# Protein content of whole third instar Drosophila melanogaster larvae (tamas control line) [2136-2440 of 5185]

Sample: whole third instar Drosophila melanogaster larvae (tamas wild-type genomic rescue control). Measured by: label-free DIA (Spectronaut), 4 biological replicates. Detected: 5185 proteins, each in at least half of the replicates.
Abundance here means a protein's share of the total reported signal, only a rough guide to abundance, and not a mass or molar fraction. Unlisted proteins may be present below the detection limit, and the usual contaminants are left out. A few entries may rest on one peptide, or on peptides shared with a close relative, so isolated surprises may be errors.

gene name	description	amount (ppm)	seen in
Pgant9	Putative polypeptide N-acetylgalactosaminyltransferase 9	33	4/4
Mal-A4	alpha-glucosidase	33	4/4
poe	Protein purity of essence	33	4/4
Dmel\CG10973	LD28549p	33	4/4
Strn-Mlck	Stretchin-Mlck, isoform T	33	4/4
CDase	Neutral ceramidase	33	4/4
MTA1-like	Metastasis-associated protein MTA3	33	4/4
Dmel\CG1703	ATP-binding cassette sub-family F member 1	33	4/4
Dmel\CG7408	Uncharacterized protein, isoform B	33	4/4
Ubc6	Ubiquitin-conjugating enzyme E2-17 kDa	33	4/4
Nulp1	Nuclear localized protein 1, isoform B	33	4/4
BcDNA:LD06317	GEO05053p1	33	4/4
Dmel\CG13893	RE68566p	33	4/4
Coq6	Ubiquinone biosynthesis monooxygenase COQ6, mitochondrial	33	4/4
CG7483	Eukaryotic initiation factor 4A-III	33	4/4
tsu	RNA-binding protein 8A	33	4/4
Dmel\CG5853	FI22810p1	33	4/4
CG32795	Transmembrane protein 120 homolog	33	4/4
P58IPK	LD25575p	33	4/4
Dmel\CG10565	LD23875p	32	4/4
EMC10	ER membrane protein complex subunit 10	32	4/4
r2d2	LD06392p	32	4/4
Not1	Not1, isoform H	32	4/4
Cpr100A	Cuticular protein 100A	32	4/4
Ho	Heme oxygenase	32	4/4
NitFhit	Nitrilase and fragile histidine triad fusion protein NitFhit	32	4/4
Nuak	Nuak family kinase, isoform G	32	4/4
mRpL15	Large ribosomal subunit protein uL15m	32	4/4
SH3PX1	Sorting nexin	32	4/4
Mipp1	Multiple inositol polyphosphate phosphatase 1	32	4/4
Dmel\CG31974	AT24407p	32	4/4
papi	Tudor and KH domain-containing protein homolog	32	4/4
CT11439	Leucine-rich repeat-containing protein 59	32	4/4
RyR	Ryanodine receptor	32	4/4
GCS1	Mannosyl-oligosaccharide glucosidase	32	4/4
Dmel\CG2157	LP02042p	32	4/4
MCU	Calcium uniporter protein, mitochondrial	32	4/4
AsnS	Asparagine synthetase [glutamine-hydrolyzing]	32	4/4
anon-35F/36A	NIF3-like protein 1	32	4/4
AIF	Putative apoptosis-inducing factor 1, mitochondrial	32	4/4
iotaTry	Trypsin iota	32	4/4
bur	GMP synthase (glutamine-hydrolyzing)	32	4/4
BcDNA:LD22339	5'-deoxynucleotidase HDDC2	32	4/4
Dmel\CG42307	GH15104p1	32	4/4
CstF64	Cleavage stimulation factor 64 kD subunit	32	4/4
P5cr-2	Pyrroline-5-carboxylate reductase	31	4/4
Lpin	phosphatidate phosphatase	31	4/4
mRpS16	Small ribosomal subunit protein bS16m	31	4/4
gek	Serine/threonine-protein kinase Genghis Khan	31	4/4
CG17065	N-acetylglucosamine-6-phosphate deacetylase	31	4/4
anon-WO0172774.24	UBX domain-containing protein 4	31	4/4
swm	Zinc finger protein swm	31	4/4
CanB2	Calcineurin subunit B type 2	31	4/4
Dmel\CG43085	HDC10707	31	4/4
hpo	Serine/threonine-protein kinase hippo	31	4/4
Dmel\CG34417	Uncharacterized protein, isoform C	31	4/4
Tango1	Transport and Golgi organization protein 1	31	4/4
Cyp4d2	Cytochrome P450 4d2	31	4/4
vir-1	GH02216p	31	4/4
Dmel\CG14275	GEO08095p1	31	4/4
carboxypeptidase b1	RE13502p	31	4/4
Nopp140	LD06749p	31	4/4
Qsox1	Sulfhydryl oxidase	31	4/4
Dmel\CG11854	Protein takeout	31	4/4
Sgsh	N-sulfoglucosamine sulfohydrolase	31	4/4
mt:Cyt-b	Cytochrome b	31	4/4
lap	Like-AP180, isoform I	31	4/4
Uck	Uridine-cytidine kinase	31	4/4
Dmel\CG13063	GEO11545p1	31	4/4
Muc26B	Mucin 26B	31	4/4
gzl	E3 ubiquitin-protein ligase Godzilla	31	4/4
P5cr	Pyrroline-5-carboxylate reductase	31	4/4
CNPYb	Canopy b	31	4/4
etaTry	Trypsin eta	31	4/4
CG4646	UPF0587 protein CG4646	31	4/4
Dmel\CG15012	GEO04055p1	31	4/4
Gld	Glucose dehydrogenase [FAD, quinone]	31	4/4
Ipo9	Importin-9	30	4/4
path	Proton-coupled amino acid transporter-like protein pathetic	30	4/4
thw	Thawb	30	4/4
cass	Apoptosis inhibitor 5 homolog	30	4/4
atilla	Atilla, isoform B	30	4/4
Pex3	Peroxisomal biogenesis factor 3	30	4/4
Nepl15	FI07649p	30	4/4
Asph	Aspartyl beta-hydroxylase, isoform L	30	4/4
Dmel\CG9903	P3 protein	30	4/4
Pcmt	Protein-L-isoaspartate(D-aspartate) O-methyltransferase	30	4/4
shep	Protein alan shepard	30	4/4
Dmel\CG2147	GEO04367p1	30	4/4
Sph242	Phenoloxidase-activating factor 2	30	4/4
Dg	Dystroglycan 1	30	4/4
Dmel\CG42259	GH03322p1	30	2/4
Dmel\CG1441	Fatty acyl-CoA reductase	30	4/4
Cyp6a13	Probable cytochrome P450 6a13	30	4/4
He	Hemese, isoform B	30	4/4
Jhbp1	Juvenile hormone binding protein 1	30	4/4
DmRH5	RNA helicase	30	4/4
RPA1	Replication protein A 70 kDa DNA-binding subunit	30	4/4
CG8907-RB	FI19927p1	30	4/4
RpL7-like	IP16805p	30	4/4
Acsx4	Acyl-CoA synthetase X4	30	4/4
Dmel\CG6034	Amine oxidase domain-containing protein	30	4/4
CBP	BcDNA.GH12350	30	4/4
SrpRalpha	Signal recognition particle receptor subunit alpha homolog	30	4/4
LSm1	U6 snRNA-associated Sm-like protein LSm1	30	4/4
ens	Ensconsin, isoform K	30	4/4
Dmel\CG10916	LD46221p	30	4/4
Ccdc58	Protein MIX23	30	4/4
CG15197	LP13185p	30	4/4
CROT	Carnitine O-octanoyltransferase, isoform A	30	4/4
Hsc70-2	Heat shock 70 kDa protein cognate 2	30	4/4
Dmel\CG15343	pyridoxal 5'-phosphate synthase	30	4/4
Nnp-1	Ribosomal RNA processing protein 1 homolog	30	4/4
Dmel\CG43175	Uncharacterized protein, isoform A	30	4/4
Dbp80	DEAD-box helicase Dbp80	30	4/4
Dmel\CG33493	Uncharacterized protein, isoform B	30	4/4
Mcr	LD23292p	29	4/4
CG32355	Uncharacterized protein, isoform J	29	4/4
CG117799	Mitochondrial import inner membrane translocase subunit TIM44	29	4/4
Nadsyn	Glutamine-dependent NAD(+) synthetase	29	4/4
Spn42Dd	Serine protease inhibitor 42Dd	29	4/4
Noc1	Nucleolar complex protein 1	29	4/4
TwdlH	RE63573p	29	4/4
Dmel\CG8086	Uncharacterized protein, isoform G	29	4/4
Dmel\CG17121	RH48101p	29	4/4
Nep2	Neprilysin-2	29	4/4
Rap2l	small monomeric GTPase	29	4/4
Prp6	Pre-mRNA-processing factor 6	29	4/4
PhKgamma	phosphorylase kinase	29	4/4
v	Tryptophan 2,3-dioxygenase	29	4/4
CG15014	THUMP domain-containing protein 1 homolog	29	4/4
AGO1	Protein argonaute-1	29	4/4
CG17014	LD01461p	29	4/4
PPO3	Phenoloxidase 3	29	2/4
Cht10	Probable chitinase 10	29	4/4
Fuca	Putative alpha-L-fucosidase	29	4/4
Sord1	Sorbitol dehydrogenase	29	4/4
Dmel\CG8785	GH04538p	29	4/4
faf	Probable ubiquitin carboxyl-terminal hydrolase FAF	29	4/4
Dmel\CG15879	AB hydrolase-1 domain-containing protein	29	4/4
mRpL17	Large ribosomal subunit protein bL17m	29	4/4
Octbeta2R	Octopamine receptor beta-2R	29	4/4
Naprt	Nicotinate phosphoribosyltransferase	29	4/4
CG5340	LD12611p	29	4/4
Dmel\CG9993	Uncharacterized protein	29	4/4
Coa7	Cytochrome c oxidase assembly factor 7 homolog	29	4/4
Tmem131	Transmembrane protein 131 homolog	29	4/4
Cht4	chitinase	29	4/4
Dmel\CG10600	Uncharacterized protein, isoform B	29	4/4
Papss	LD25351p	29	4/4
Sap47	Synapse-associated protein of 47 kDa	29	4/4
TwdlJ	RT03118p	29	4/4
Dmel\CG12065	Uncharacterized protein, isoform G	29	4/4
Cpr62Bc	Cuticular protein 62Bc, isoform A	29	4/4
Nt5a	5'-nucleotidase domain-containing protein 1	29	4/4
Bap55	Brahma associated protein 55kD	29	4/4
Jon25Bii	Jonah 25Bii, isoform A	29	4/4
BicD	Protein bicaudal D	29	4/4
MCTS1	Malignant T-cell-amplified sequence 1 homolog	28	4/4
Dmel\CG15201	GEO11412p1	28	4/4
mRpS34	Mitochondrial ribosomal protein S34	28	4/4
BcDNA:RE36920	Heat shock factor-binding protein 1	28	4/4
Ass	Argininosuccinate synthase	28	4/4
Dpm1	Dolichol-phosphate mannosyltransferase subunit 1	28	4/4
CHKov1	CHK domain ov1	28	4/4
aus	Argus, isoform C	28	4/4
DCTN4-p62	Dynactin subunit 4	28	4/4
Lcp65Af	Cuticle protein DCP7	28	4/4
Non3	Ribosome production factor 2 homolog	28	4/4
Nca	Neurocalcin homolog	28	4/4
PGRP-LB	Peptidoglycan-recognition protein LB	28	4/4
Dmel\CG8323	RE38146p	28	4/4
CG11007	Thioredoxin-related transmembrane protein 2 homolog	28	4/4
Dmel\CG6409	GH07049p	28	4/4
alphaTry	Trypsin alpha	28	4/4
grass	Serine protease grass	28	4/4
mop	Myopic	28	4/4
nero	Deoxyhypusine hydroxylase	28	4/4
EG:34F3.5	EG:34F3.5 protein	28	4/4
Paf-AHalpha	Platelet-activating factor acetylhydrolase IB subunit beta homolog	28	4/4
Dsor1	Dual specificity mitogen-activated protein kinase kinase dSOR1	28	4/4
Dmel\CG2076	RH72958p	28	4/4
Kdm5	Lysine-specific demethylase 5	28	4/4
Cpr78Ca	Cuticular protein 78Ca	28	4/4
Dmel\CG12643	Uncharacterized protein	28	4/4
SelR	Methionine-R-sulfoxide reductase B1	28	4/4
lambdaTry	trypsin	28	4/4
Lis-1	Lissencephaly-1 homolog	28	4/4
crn	Protein crooked neck	28	4/4
CG10417	Probable protein phosphatase CG10417	28	4/4
Dmel\CG17124	GEO07393p1	28	4/4
Cpr97Eb	Cuticular protein 97Eb	28	4/4
Gmppa	Mannose-1-phosphate guanylyltransferase regulatory subunit alpha	27	4/4
Osbp	Oxysterol-binding protein	27	4/4
Dmel\CG7382	Mitochondrial import inner membrane translocase subunit Tim21	27	4/4
CG15018	LP22879p	27	4/4
Su(fu)	Suppressor of fused homolog	27	4/4
PGRP-SA	Peptidoglycan-recognition protein SA	27	4/4
Dmel\CG32695	Drosophila melanogaster dromepin-6 mRNA	27	4/4
Ac76E	Adenylate cyclase type 2	27	4/4
Dmel\CG14120	DNA/RNA non-specific endonuclease domain-containing protein	27	4/4
yellow-f	L-dopachrome tautomerase yellow-f	27	4/4
Trabd	RE12073p	27	4/4
BcDNA.LD23634	BcDNA.LD23634	27	4/4
Cpr49Ad	Cuticular protein 49Ad	27	4/4
Patr-1	Protein associated with topo II related - 1, isoform A	27	4/4
TwdlV	RT04435p	27	4/4
Dmel\CG3355	Uncharacterized protein, isoform A	27	3/4
mRpL44	Large ribosomal subunit protein mL44	27	4/4
VhaM9.7-c	V-type proton ATPase subunit	27	4/4
egr	Tumor necrosis factor family member eiger	27	4/4
Septin1	Septin-1	27	4/4
mRpL14	Large ribosomal subunit protein uL14m	27	4/4
mRpL32	Large ribosomal subunit protein bL32m	27	4/4
CG9286	Protein BCCIP homolog	27	4/4
Rsf1	RNA-binding protein Rsf1	27	4/4
by	Blistery, isoform A	27	4/4
CG11134	Probable methylthioribulose-1-phosphate dehydratase	27	4/4
Ars2	Serrate RNA effector molecule homolog	27	4/4
Dmel\CG31373	Peptide deformylase	27	4/4
Dmel\CG13907	GH22266p	27	4/4
CSN4	COP9 signalosome complex subunit 4	27	4/4
RagC-D	GH16429p	27	4/4
DS00941.11	CG33306 protein	27	4/4
Dmel\CG16799	lysozyme	27	4/4
CG4196	Uncharacterized protein, isoform D	27	4/4
Dmel\CG33127	IP10114p	27	4/4
jp	GH28348p	27	4/4
Dcps	m7GpppX diphosphatase	27	4/4
DCTN1-p150	Dynactin subunit 1	27	4/4
Nmda1	GH12715p	27	4/4
TSG101	Tumor suppressor protein 101	27	4/4
Sms	RE15265p	27	4/4
Dmel\CG17544	Acyl-coenzyme A oxidase	26	4/4
Arp2	Actin-related protein 2	26	4/4
TwdlF	LD19715p	26	4/4
Dmel\CG4362	LP24064p	26	4/4
CG8230	Dymeclin	26	4/4
Dmel\CG9312	GH09754p	26	4/4
Gls	glutaminase	26	4/4
Syx7	LD23667p	26	4/4
Elal	Elastin-like, isoform B	26	4/4
KFase	Kynurenine formamidase	26	4/4
Dmel\CG14721	Thiamine pyrophosphokinase 1	26	4/4
Dmel\CG5767	Protein TsetseEP domain-containing protein	26	4/4
Oatp33Ea	Solute carrier organic anion transporter family member	26	4/4
Tbc1d22	LD44506p	26	4/4
Rae1	Protein Rae1	26	4/4
Dmel\CG10912	GH07575p	26	4/4
PGRP-SD	Peptidoglycan-recognition protein SD	26	4/4
didum	Dilute class unconventional myosin, isoform C	26	4/4
CG3558	FHIP family protein CG3558	26	4/4
Ubc4	Ubiquitin-conjugating enzyme E2-22 kDa	26	4/4
Dmel\CG3358	Deoxyribonuclease TATDN1	26	4/4
AhcyL2	Adenosylhomocysteinase-like 2	26	4/4
psidin	Phagocyte signaling-impaired protein	26	4/4
CSN1b	COP9 signalosome complex subunit 1b	26	4/4
Dmel\CG3061	RH07106p	26	4/4
dpy	Dumpy, isoform Q	26	4/4
clone 2.45	Large proline-rich protein BAG6	26	4/4
nclb	Periodic tryptophan protein 1 homolog	26	4/4
ste24a	CAAX prenyl protease	26	4/4
mgl	Megalin, isoform A	26	4/4
Pgant1	Polypeptide N-acetylgalactosaminyltransferase 1	26	4/4
Cg17746	protein-serine/threonine phosphatase	26	4/4
Elp4	Elongator complex protein 4	26	4/4
Dmel\CG33966	CRAL-TRIO domain-containing protein	26	4/4
SLIRP1	GEO13361p1	26	4/4
Cds	Phosphatidate cytidylyltransferase, photoreceptor-specific	26	4/4
Cul1	Cullin homolog 1	26	4/4
CG5356	U6 snRNA-associated Sm-like protein LSm4	26	4/4
CT10168	GH05102p	26	4/4
Cbp20	Nuclear cap-binding protein subunit 2	26	4/4
hzg	Phosphatase Herzog	26	4/4
Dmel\CG5608	Protein VAC14 homolog	26	4/4
Dmel\CG18493	Serine protease K12H4.7	26	4/4
Dmel\CG3847	LD24968p	26	4/4
Dmel\CG4594	Enoyl-CoA delta isomerase 1, mitochondrial	26	4/4
axo	Axotactin	26	4/4
Dap160	Dynamin associated protein 160, isoform G	26	4/4
Arf4	ADP ribosylation factor 4	26	4/4
Miox	Inositol oxygenase	26	4/4
Hyccin	GH21176p	25	4/4
uzip	Protein unzipped	25	4/4
mxt	Eukaryotic translation initiation factor 4E-binding protein Mextli	25	4/4
AGO2	Protein argonaute-2	25	4/4
SP18	CLIP domain-containing serine protease	25	4/4
Dmel\CG8543	Uncharacterized protein	25	4/4
tws	Protein phosphatase PP2A 55 kDa regulatory subunit	25	4/4
iPLA2-VIA	phospholipase A2	25	4/4
Sp7	Serine protease 7	25	4/4
NT5E-2	5'-nucleotidase	25	4/4
lolal	Longitudinals lacking protein-like	25	4/4
CG8399	Putative ferric-chelate reductase 1 homolog	25	4/4
Dmel\CG13059	Uncharacterized protein	25	4/4
Src42A	Tyrosine-protein kinase Src42A	25	4/4
mRpL19	Large ribosomal subunit protein bL19m	25	4/4
mt:ATPase6	ATP synthase subunit a	25	4/4
Dmel\CG5506	LP12049p	25	4/4
Dmel\CG18178	GH03795p	25	4/4
Uros1	Uroporphyrinogen-III synthase	25	4/4
NaPi-T	Na[+]-dependent inorganic phosphate cotransporter, isoform A	25	4/4
Septin2	Septin-2	25	4/4
CG4666	Protein THEM6	25	4/4
CG8745	Alanine--glyoxylate aminotransferase 2-like	25	4/4